**GK (Glycerol kinase), Bos taurus**

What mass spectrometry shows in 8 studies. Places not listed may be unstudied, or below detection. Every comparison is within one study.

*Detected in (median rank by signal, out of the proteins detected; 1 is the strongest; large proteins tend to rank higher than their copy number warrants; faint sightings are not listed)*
• sperm: #97 of 2500 (1 study)
• kidney: #230 of 5200 (1 study)
• liver: #320 of 720 (1 study)
• submandibular gland: #720 of 3100 (1 study)
• blastocyst: #950 of 2300 (1 study)
• arcuate nucleus: #1900 of 4300 (1 study)

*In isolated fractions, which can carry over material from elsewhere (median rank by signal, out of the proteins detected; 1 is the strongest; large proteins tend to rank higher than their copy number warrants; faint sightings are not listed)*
• heart, mitochondria: #430 of 3500 (1 study)

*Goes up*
• blastocyst vs 8-12 cell stage, in pools of 4 in vivo-developed embryos from Holstein donor cows: quantified only in blastocyst (n=4)